# APOD – Apolipoprotein D in Canis lupus

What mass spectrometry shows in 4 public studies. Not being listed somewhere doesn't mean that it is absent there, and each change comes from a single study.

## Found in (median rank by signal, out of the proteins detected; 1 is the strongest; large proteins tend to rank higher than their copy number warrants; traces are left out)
cerebrospinal fluid [rank 13 of 1000 (1 study)]
blood plasma [rank 69 of 220 (1 study)]
endothelial colony-forming cells [rank 4200 of 7200 (1 study)]

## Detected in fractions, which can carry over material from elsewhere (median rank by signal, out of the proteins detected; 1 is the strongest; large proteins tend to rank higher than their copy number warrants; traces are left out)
cerebrospinal fluid, SEC fraction 5 [rank 4 of 1200 (1 study)]
cerebrospinal fluid, SEC fraction 4 [rank 4 of 1100 (1 study)]
cerebrospinal fluid, depleted of abundant proteins [rank 9 of 1100 (1 study)]
cerebrospinal fluid, extracellular vesicles [rank 12 of 670 (2 studies, 10 to 13)]

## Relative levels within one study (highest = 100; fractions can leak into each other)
fractions of cerebrospinal fluid: SEC fraction 4 100, SEC fraction 5 77, depleted of abundant proteins 53, whole 35, down to extracellular vesicles 19

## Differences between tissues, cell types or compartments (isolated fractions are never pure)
SEC fraction 3 (EV-enriched) vs intact CSF — pooled cerebrospinal fluid from dogs — 1.9x lower (n=3)
SEC fraction 3 vs SEC fraction 4 — pooled cerebrospinal fluid from dogs — 7.3x lower (n=3)
SEC fraction 3 vs SEC fraction 5 — pooled cerebrospinal fluid from dogs — 4.5x lower (n=3)